Title: Irak2 (Interleukin-1 receptor-associated kinase-like 2), Mus musculus [Q8CFA1]

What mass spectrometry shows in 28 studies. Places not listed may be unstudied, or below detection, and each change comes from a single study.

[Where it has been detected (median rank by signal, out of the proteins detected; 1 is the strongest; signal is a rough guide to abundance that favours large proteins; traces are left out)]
  calvaria; rank 1800 of 4600 (1 study)
  liver; rank 3300 of 7800 (4 studies, 1200 to 6500)
  natural killer cells; rank 2700 of 4600 (1 study)
  B cells; rank 3700 of 7000 (2 studies, 3400 to 3900)
  activated CD4+ T cells; rank 3000 of 4600 (2 studies, 2900 to 3200)
  RAW264.7 cells; rank 4100 of 6200 (1 study)
  IMG microglial cells; rank 4900 of 8300 (1 study)
  cultured microglia; rank 4800 of 7000 (1 study)
  CD4+ T cells; rank 4800 of 7100 (1 study)
  CD8+ T cells; rank 5100 of 7900 (1 study)
  kidney; rank 6500 of 11000 (1 study)
  subcutaneous adipose tissue; rank 6100 of 8700 (1 study)
  brain; rank 7200 of 11000 (1 study)

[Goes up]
  TLR9 ligand added vs none, in wild-type B cells stimulated with anti-IgM and anti-CD40 [splenic CD23+ B cells from mice, purified and stimulated in vitro]: 2.5-fold (n=4)
  TLR9 ligand added vs none, in Rock1 knockout B cells stimulated with anti-IgM and anti-CD40 [splenic CD23+ B cells from mice, purified and stimulated in vitro]: 2.4-fold (n=4)
  Compound 27 Elovl1 inhibitor (5 days) vs vehicle [cytoplasmic fraction of bone marrow cells from INR leukemic mice co-cultured with bone marrow endothelial cells]: 3-fold (n=3)
  CD3/CD28 stimulation for 48 h vs not stimulated, Foxk1 knockout [CD8+ T cells from wild-type mice]: 3.7-fold (n=4)
  DSS colitis day 10 vs healthy [decellularized extracellular matrix of colon from mice]: 2.1-fold (n=5)
  DSS colitis day 80 vs healthy [decellularized extracellular matrix of colon from mice]: 1.7-fold (n=5)
  LPS (24 h) vs untreated, in wild type cells [immortalized adult-derived mouse microglial (IMG) cells]: 2.2-fold (n=3)
  LPS (24 h) vs untreated, in Kdm5b knockout cells [immortalized adult-derived mouse microglial (IMG) cells]: 1.9-fold (n=3)
  LPS (6 h) vs untreated [immortalised bone marrow-derived macrophages (iBMDM) from mice, control sgRNA]: 2.3-fold (n=4)
  LPS (12 h) vs untreated [immortalised bone marrow-derived macrophages (iBMDM) from mice, control sgRNA]: 2.1-fold (n=4)
  LPS (100 ng/ml, 24 h) vs untrained [macrophages differentiated in culture from mouse Hoxb8 progenitors with M-CSF]: 1.7-fold (n=4)
  poly(I:C) (10 µg/ml, 24 h) vs untrained [macrophages differentiated in culture from mouse Hoxb8 progenitors with M-CSF]: 1.9-fold (n=4)
  IFN-γ and LPS (24 h) vs untreated [mouse RAW264.7 macrophage cell line]: quantified only in M1 IFN-γ+LPS (n=3, technical repeats)

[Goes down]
  activated vs naive [primary B cells from mouse lymph nodes]: 2.3-fold (n=3)
  anti-CD40 (40 h) vs naive [B cells purified from lymph nodes of adult C57BL/6 mice]: 1.5-fold (n=3)
  anti-CD40 + IL-4 (40 h) vs naive [B cells purified from lymph nodes of adult C57BL/6 mice]: 4-fold (n=3)
  anti-IgM (40 h) vs naive [B cells purified from lymph nodes of adult C57BL/6 mice]: 1.5-fold (n=3)
  anti-IgM + anti-CD40 (40 h) vs naive [B cells purified from lymph nodes of adult C57BL/6 mice]: 3.4-fold (n=3); this study has 2 more such comparisons
  LPS plus dexamethasone vs LPS alone (24 h) [bone marrow-derived macrophages differentiated in vitro with M-CSF from C57BL/6J mice]: 13-fold (n=4)
  wild-type C. rodentium-attached cells (6 dpi) vs uninfected [EpCAM+ colonic epithelial cells sorted from distal colon of C57BL/6 mice]: 1.6-fold (n=3)
  CRM12 C. rodentium-attached cells (6 dpi) vs uninfected [EpCAM+ colonic epithelial cells sorted from distal colon of C57BL/6 mice]: 1.7-fold (n=3)
  transfected Kdo2-lipid A (1 ng/mL, 24 h) vs untreated [immortalized bone-marrow-derived macrophages from mice]: quantified only in Untreated (n=3)
  Pam3CSK4 priming then transfected Kdo2-lipid A vs untreated [immortalized bone-marrow-derived macrophages from mice]: 2.1-fold (n=3)
  Pam3CSK4 priming then transfected lipid IVa vs untreated [immortalized bone-marrow-derived macrophages from mice]: 2.4-fold (n=3)
  wild-type Citrobacter rodentium infection vs uninfected [intestinal epithelial cells isolated from the colon of mice]: 1.3-fold (n=2)
  IRE1 knockout vs wild type [murine T cells]: 3.4-fold (n=3)

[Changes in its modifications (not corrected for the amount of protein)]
  S168 phosphorylation (Q8CFA1): insulin (100 nM, 10 min) vs no insulin, in control cells [mouse 3T3-L1 adipocytes differentiated in culture]: 2.9-fold higher (n=6)
  S171 phosphorylation (Q8CFA1): chronic insulin vs untreated, both insulin-stimulated [mouse 3T3-L1 adipocytes differentiated in culture]: 3-fold lower (n=4)